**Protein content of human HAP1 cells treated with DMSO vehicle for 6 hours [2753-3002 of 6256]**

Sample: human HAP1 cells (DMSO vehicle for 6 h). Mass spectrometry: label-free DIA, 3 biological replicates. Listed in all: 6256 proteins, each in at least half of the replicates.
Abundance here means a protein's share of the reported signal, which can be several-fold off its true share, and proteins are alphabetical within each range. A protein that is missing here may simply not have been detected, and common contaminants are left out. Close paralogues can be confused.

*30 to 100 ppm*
Protein AATF (AATF) [Q9NY61]
Abl interactor 1 (ABI1/ABI2) [Q8IZP0]
Acylphosphatase-1 (ACYP1) [P07311]
ADP-ribosylhydrolase ARH3 (ADPRS) [Q9NX46]
AFG1-like ATPase (AFG1L) [Q8WV93]
RAC-alpha serine/threonine-protein kinase (AKT1) [P31749]
Delta-1-pyrroline-5-carboxylate dehydrogenase, mitochondrial (ALDH4A1) [P30038]
Dolichyl pyrophosphate Glc1Man9GlcNAc2 alpha-1,3-glucosyltransferase (ALG8) [Q9BVK2]
Ankyrin repeat and KH domain-containing protein 1 (ANKHD1) [Q8IWZ3]
Rho GTPase-activating protein 10 (ARHGAP10) [A1A4S6]
Rho guanine nucleotide exchange factor 2 (ARHGEF2) [Q92974]
Armadillo repeat-containing X-linked protein 3 (ARMCX3) [Q9UH62]
Aryl hydrocarbon receptor nuclear translocator (ARNT) [P27540]
Acid ceramidase (ASAH1) [Q13510]
Atlastin-2 (ATL2) [Q8NHH9]
Endoplasmic reticulum transmembrane helix translocase (ATP13A1) [Q9HD20]
V-type proton ATPase 116 kDa subunit a 1 (ATP6V0A1) [Q93050]
Lipid droplet-regulating VLDL assembly factor AUP1 (AUP1) [Q9Y679]
Bromodomain adjacent to zinc finger domain protein 1A (BAZ1A) [Q9NRL2]
Basal cell adhesion molecule (BCAM) [P50895]
Branched-chain-amino-acid aminotransferase, mitochondrial (BCAT2) [O15382]
Bcl-2-like protein 13 (BCL2L13) [Q9BXK5]
Protein bicaudal D homolog 2 (BICD2) [Q8TD16]
Integrator complex assembly factor BRAT1 (BRAT1) [Q6PJG6]
Ester hydrolase C11orf54 (C11orf54) [Q9H0W9]
Adenylyl cyclase-associated protein 2 (CAP2) [P40123]
Peripheral plasma membrane protein CASK (CASK) [O14936]
Coiled-coil domain-containing protein 134 (CCDC134) [Q9H6E4]
Coiled-coil domain-containing protein 22 (CCDC22) [O60826]
Coiled-coil domain-containing protein 43 (CCDC43) [Q96MW1]
G1/S-specific cyclin-D2 (CCND2) [P30279]
G1/S-specific cyclin-D3 (CCND3) [P30281]
Cyclin-K (CCNK) [O75909]
CD2 antigen cytoplasmic tail-binding protein 2 (CD2BP2) [O95400]
CD9 antigen (CD9) [P21926]
Cdc42 effector protein 4 (CDC42EP4) [Q9H3Q1]
Centrosomal protein of 55 kDa (CEP55) [Q53EZ4]
Centrosomal protein of 72 kDa (CEP72) [Q9P209]
Chromatin assembly factor 1 subunit A (CHAF1A) [Q13111]
Chromodomain-helicase-DNA-binding protein 1-like (CHD1L) [Q86WJ1]
Cytosolic iron-sulfur assembly component 2A (CIAO2A) [Q9H5X1]
Protein CMSS1 (CMSS1) [Q9BQ75]
CKLF-like MARVEL transmembrane domain-containing protein 3 (CMTM3) [Q96MX0]
Cap-specific mRNA (nucleoside-2'-O-)-methyltransferase 1 (CMTR1) [Q8N1G2]
CCR4-NOT transcription complex subunit 7 (CNOT7) [Q9UIV1]
Catechol O-methyltransferase (COMT) [P21964]
Heme A synthase COX15 (COX15) [Q7KZN9]
Carboxypeptidase D (CPD) [O75976]
Crooked neck-like protein 1 (CRNKL1) [Q9BZJ0]
Cysteine and glycine-rich protein 2 (CSRP2) [Q16527]
Transcriptional repressor CTCF (CTCF) [P49711]
RNA polymerase-associated protein CTR9 homolog (CTR9) [Q6PD62]
Cytoplasmic tRNA 2-thiolation protein 1 (CTU1) [Q7Z7A3]
Cytoplasmic tRNA 2-thiolation protein 2 (CTU2) [Q2VPK5]
Dephospho-CoA kinase domain-containing protein (DCAKD) [Q8WVC6]
Serine/threonine-protein kinase DCLK1 (DCLK1) [O15075]
m7GpppX diphosphatase (DCPS) [Q96C86]
Decreased expression in renal and prostate cancer protein (DERPC) [P0CG12]
Deoxyhypusine synthase (DHPS) [P49366]
Dehydrogenase/reductase SDR family member 11 (DHRS11) [Q6UWP2]
ATP-dependent RNA helicase DHX29 (DHX29) [Q7Z478]
DNA methyltransferase 1-associated protein 1 (DMAP1) [Q9NPF5]
Protein ECT2 (ECT2) [Q9H8V3]
Selenocysteine-specific elongation factor (EEFSEC) [P57772]
Etoposide-induced protein 2.4 homolog (EI24) [O14681]
Endonuclease G, mitochondrial (ENDOG) [Q14249]
3'-5' exoribonuclease 1 (ERI1) [Q8IV48]
Persulfide dioxygenase ETHE1, mitochondrial (ETHE1) [O95571]
Exocyst complex component 4 (EXOC4) [Q96A65]
rRNA-processing protein FCF1 homolog (FCF1) [Q9Y324]
Fermitin family homolog 1 (FERMT1) [Q9BQL6]
Forkhead box protein K1 (FOXK1) [P85037]
Ferritin light chain (FTL) [P02792]
Galactose mutarotase (GALM) [Q96C23]
Polypeptide N-acetylgalactosaminyltransferase 2 (GALNT2) [Q10471]
Glutamyl-tRNA(Gln) amidotransferase subunit B, mitochondrial (GATB) [O75879]
Lysosomal acid glucosylceramidase (GBA1) [P04062]
ADP-ribosylation factor-binding protein GGA2 (GGA2) [Q9UJY4]
ARF GTPase-activating protein GIT1 (GIT1) [Q9Y2X7]
Glycerol kinase (GK/GK3) [P32189]
Glutaminase kidney isoform, mitochondrial (GLS) [O94925]
Cytokine-like nuclear factor N-PAC (GLYR1) [Q49A26]
Geminin (GMNN) [O75496]
Mannose-1-phosphate guanylyltransferase catalytic subunit beta (GMPPB) [Q9Y5P6]
Guanine nucleotide-binding protein G(o) subunit alpha (GNAO1) [P09471]
Vesicle transport protein GOT1B (GOLT1B) [Q9Y3E0]
Glycerol-3-phosphate dehydrogenase 1-like protein (GPD1L) [Q8N335]
G-protein coupled receptor-associated sorting protein 2 (GPRASP2) [Q96D09]
Transcription initiation factor IIB (GTF2B) [Q00403]
General transcription factor 3C polypeptide 2 (GTF3C2) [Q8WUA4]
General transcription factor 3C polypeptide 3 (GTF3C3) [Q9Y5Q9]
HCLS1-associated protein X-1 (HAX1) [O00165]
Tyrosine-protein kinase HCK (HCK/LYN) [P08631]
5'-deoxynucleotidase HDDC2 (HDDC2) [Q7Z4H3]
Beta-hexosaminidase subunit beta (HEXB) [P07686]
Hepatocyte growth factor-regulated tyrosine kinase substrate (HGS) [O14964]
Hypermethylated in cancer 2 protein (HIC2) [Q96JB3]
Heterogeneous nuclear ribonucleoprotein L-like (HNRNPLL) [Q8WVV9]
HCLS1-binding protein 3 (HS1BP3) [Q53T59]
3-keto-steroid reductase/17-beta-hydroxysteroid dehydrogenase 7 (HSD17B7) [P56937]
Intraflagellar transport protein 27 homolog (IFT27) [Q9BW83]
Cation-independent mannose-6-phosphate receptor (IGF2R) [P11717]
Integrator complex subunit 3 (INTS3) [Q68E01]
Importin-8 (IPO8) [O15397]
Kinesin-like protein KIF14 (KIF14) [Q15058]
Kinesin light chain 2 (KLC2) [Q9H0B6]
Kynurenine--oxoglutarate transaminase 3 (KYAT3) [Q6YP21]
Ragulator complex protein LAMTOR5 (LAMTOR5) [O43504]
Lipid droplet-associated hydrolase (LDAH) [Q9H6V9]
LIM domain and actin-binding protein 1 (LIMA1) [Q9UHB6]
Leucine-rich repeat flightless-interacting protein 1 (LRRFIP1) [Q32MZ4]
Leucine-rich repeat and WD repeat-containing protein 1 (LRWD1) [Q9UFC0]
U6 snRNA-associated Sm-like protein LSm1 (LSM1) [O15116]
Core histone macro-H2A.2 (MACROH2A2) [Q9P0M6]
Serine/threonine-protein kinase MARK2 (MARK2) [Q7KZI7]
Protein max (MAX) [P61244]
Chromatin modification-related protein MEAF6 (MEAF6) [Q9HAF1]
Mediator of RNA polymerase II transcription subunit 24 (MED24) [O75448]
Glutathione S-transferase 3, mitochondrial (MGST3) [O14880]
Mitochondrial dynamics protein MIEF1 (MIEF1) [Q9NQG6]
Mortality factor 4-like protein 2 (MORF4L2) [Q15014]
Mitochondrial pyruvate carrier 2 (MPC2) [O95563]
Multiple PDZ domain protein (MPDZ) [O75970]
Mannose-6-phosphate isomerase (MPI) [P34949]
Large ribosomal subunit protein uL13m (MRPL13) [Q9BYD1]
Large ribosomal subunit protein bL19m (MRPL19) [P49406]
Large ribosomal subunit protein uL2m (MRPL2) [Q5T653]
Large ribosomal subunit protein mL39 (MRPL39) [Q9NYK5]
Large ribosomal subunit protein mL44 (MRPL44) [Q9H9J2]
Large ribosomal subunit protein bL9m (MRPL9) [Q9BYD2]
Small ribosomal subunit protein uS9m (MRPS9) [P82933]
Mitochondrial carrier homolog 1 (MTCH1) [Q9NZJ7]
Translation initiation factor IF-2, mitochondrial (MTIF2) [P46199]
Mevalonate kinase (MVK) [Q03426]
Condensin-2 complex subunit D3 (NCAPD3) [P42695]
NADH dehydrogenase [ubiquinone] iron-sulfur protein 6, mitochondrial (NDUFS6) [O75380]
Serine/threonine-protein kinase Nek9 (NEK9) [Q8TD19]
Na(+)/H(+) exchange regulatory cofactor NHE-RF2 (NHERF2) [Q15599]
NIF3-like protein 1 (NIF3L1) [Q9GZT8]
Nitric oxide synthase-interacting protein (NOSIP) [Q9Y314]
Cytosolic Fe-S cluster assembly factor NUBP1 (NUBP1) [P53384]
U8 snoRNA-decapping enzyme (NUDT16) [Q96DE0]
OCIA domain-containing protein 2 (OCIAD2) [Q56VL3]
Opioid growth factor receptor (OGFR) [Q9NZT2]
Origin recognition complex subunit 2 (ORC2) [Q13416]
Homeobox protein OTX2 (OTX2/OTX1) [P32243]
Poly [ADP-ribose] polymerase 2 (PARP2) [Q9UGN5]
Peptide deformylase, mitochondrial (PDF) [Q9HBH1]
Pyridoxal kinase (PDXK) [O00764]
Protein pelota homolog (PELO) [Q9BRX2]
Phosphorylated adapter RNA export protein (PHAX) [Q9H814]
PHD finger protein 14 (PHF14) [O94880]
PIH1 domain-containing protein 1 (PIH1D1) [Q9NWS0]
5'-3' exonuclease PLD3 (PLD3) [Q8IV08]
Xaa-Arg dipeptidase (PM20D2) [Q8IYS1]
Paraneoplastic antigen Ma2 (PNMA2) [Q9UL42]
Pyridoxine-5'-phosphate oxidase (PNPO) [Q9NVS9]
DNA polymerase subunit gamma-1 (POLG) [P54098]
DNA-directed RNA polymerase I subunit RPA2 (POLR1B) [Q9H9Y6]
DNA-directed RNA polymerase III subunit RPC3 (POLR3C) [Q9BUI4]
Serine/threonine-protein phosphatase 2A 65 kDa regulatory subunit A beta isoform (PPP2R1B) [P30154]
Palmitoyl-protein thioesterase 1 (PPT1) [P50897]
5'-AMP-activated protein kinase catalytic subunit alpha-1 (PRKAA1) [Q13131]
5'-AMP-activated protein kinase subunit gamma-1 (PRKAG1) [P54619]
Interferon-inducible double-stranded RNA-dependent protein kinase activator A (PRKRA) [O75569]
Tyrosine-protein phosphatase non-receptor type 9 (PTPN9) [P43378]
Transcriptional activator protein Pur-alpha (PURA) [Q00577]
Rab-like protein 3 (RABL3) [Q5HYI8]
Ran guanine nucleotide release factor (RANGRF) [Q9HD47]
RNA-binding protein 24 (RBM24/RBM38) [Q9BX46]
RNA-binding protein 28 (RBM28) [Q9NW13]
RNA-binding protein 34 (RBM34) [P42696]
RNA-binding motif, single-stranded-interacting protein 1 (RBMS1) [P29558]
Retinol dehydrogenase 13 (RDH13) [Q8NBN7]
Receptor expression-enhancing protein 6 (REEP6) [Q96HR9]
E3 ubiquitin-protein ligase RNF114 (RNF114) [Q9Y508]
E3 ubiquitin-protein ligase RING2 (RNF2) [Q99496]
E3 ubiquitin-protein ligase BRE1A (RNF20) [Q5VTR2]
E3 ubiquitin-protein ligase BRE1B (RNF40) [O75150]
RNA polymerase II-associated protein 1 (RPAP1) [Q9BWH6]
Active regulator of SIRT1 (RPS19BP1) [Q86WX3]
Ribosomal protein S6 kinase beta-1 (RPS6KB1) [P23443]
RWD domain-containing protein 1 (RWDD1) [Q9H446]
Sacsin (SACS) [Q9NZJ4]
SAP30-binding protein (SAP30BP) [Q9UHR5]
Serine--tRNA ligase, mitochondrial (SARS2) [Q9NP81]
Secretory carrier-associated membrane protein 2 (SCAMP2) [O15127]
Sex comb on midleg-like protein 2 (SCML2) [Q9UQR0]
Protein transport protein Sec16A (SEC16A) [O15027]
Spindle and kinetochore-associated protein 2 (SKA2) [Q8WVK7]
Superkiller complex protein 3 (SKIC3) [Q6PGP7]
Histone RNA hairpin-binding protein (SLBP) [Q14493]
Solute carrier family 12 member 2 (SLC12A2) [P55011]
Zinc transporter 7 (SLC30A7) [Q8NEW0]
Adenosine 3'-phospho 5'-phosphosulfate transporter 1 (SLC35B2) [Q8TB61]
Adenosine 3'-phospho 5'-phosphosulfate transporter 2 (SLC35B3) [Q9H1N7]
Schlafen family member 11 (SLFN11) [Q7Z7L1]
STE20-like serine/threonine-protein kinase (SLK) [Q9H2G2]
SWI/SNF complex subunit SMARCC2 (SMARCC2) [Q8TAQ2]
SWI/SNF-related matrix-associated actin-dependent regulator of chromatin subfamily E member 1 (SMARCE1) [Q969G3]
Sequestosome-1 (SQSTM1) [Q13501]
S1 RNA-binding domain-containing protein 1 (SRBD1) [Q8N5C6]
Signal transducing adapter molecule 1 (STAM) [Q92783]
STE20/SPS1-related proline-alanine-rich protein kinase (STK39) [Q9UEW8]
Striatin-interacting protein 1 (STRIP1) [Q5VSL9]
Syntaxin-binding protein 2 (STXBP2) [Q15833]
Sin3 histone deacetylase corepressor complex component SDS3 (SUDS3) [Q9H7L9]
Translational activator of cytochrome c oxidase 1 (TACO1) [Q9BSH4]
Transcription initiation factor TFIID subunit 2 (TAF2) [Q6P1X5]
Serine/threonine-protein kinase TAO1 (TAOK1) [Q7L7X3]
TRPM8 channel-associated factor 1 (TCAF1) [Q9Y4C2]
Telomere length regulation protein TEL2 homolog (TELO2) [Q9Y4R8]
Testin (TES) [Q9UGI8]
Transcription factor AP-2-alpha (TFAP2A/TFAP2C) [P05549]
Protein timeless homolog (TIMELESS) [Q9UNS1]
Thymidine kinase, cytosolic (TK1) [P04183]
Transmembrane protein 126A (TMEM126A) [Q9H061]
Putative divalent cation/proton antiporter TMEM165 (TMEM165) [Q9HC07]
182 kDa tankyrase-1-binding protein (TNKS1BP1) [Q9C0C2]
Torsin-1A-interacting protein 1 (TOR1AIP1) [Q5JTV8]
TOX high mobility group box family member 4 (TOX4) [O94842]
Tumor protein p53-inducible protein 11 (TP53I11) [O14683]
Trafficking protein particle complex subunit 1 (TRAPPC1) [Q9Y5R8]
Trafficking protein particle complex subunit 2 (TRAPPC2/TRAPPC2B) [P0DI81]
Trafficking protein particle complex subunit 5 (TRAPPC5) [Q8IUR0]
Thyroid receptor-interacting protein 6 (TRIP6) [Q15654]
tRNA (guanine(27)-N(2))-dimethyltransferase (TRMT1L) [Q7Z2T5]
CCA tRNA nucleotidyltransferase 1, mitochondrial (TRNT1) [Q96Q11]
18S rRNA aminocarboxypropyltransferase (TSR3) [Q9UJK0]
Tetratricopeptide repeat protein 19, mitochondrial (TTC19) [Q6DKK2]
Tetratricopeptide repeat protein 4 (TTC4) [O95801]
Gamma-tubulin complex component 3 (TUBGCP3) [Q96CW5]
Ubiquitin conjugation factor E4 B (UBE4B) [O95155]
Ubiquinol-cytochrome c reductase complex assembly factor 1 (UQCC1) [Q9NVA1]
Ubiquinol-cytochrome c reductase complex assembly factor 2 (UQCC2) [Q9BRT2]
Nucleolar pre-ribosomal-associated protein 1 (URB1) [O60287]
Ubiquitin carboxyl-terminal hydrolase 15 (USP15) [Q9Y4E8]
Ubiquitin carboxyl-terminal hydrolase 9Y (USP9Y) [O00507]
Utrophin (UTRN) [P46939]
Protein VAC14 homolog (VAC14) [Q08AM6]
Protein virilizer homolog (VIRMA) [Q69YN4]
Vacuolar protein sorting-associated protein 33B (VPS33B) [Q9H267]
E3 ubiquitin-protein ligase XIAP (XIAP) [P98170]
Exportin-4 (XPO4) [Q9C0E2]
Exportin-6 (XPO6) [Q96QU8]
YEATS domain-containing protein 2 (YEATS2) [Q9ULM3]
Protein YIPF4 (YIPF4) [Q9BSR8]
Zinc finger and BTB domain-containing protein 10 (ZBTB10) [Q96DT7]
Zinc finger protein 512 (ZNF512) [Q96ME7]
Zinc finger HIT domain-containing protein 2 (ZNHIT2) [Q9UHR6]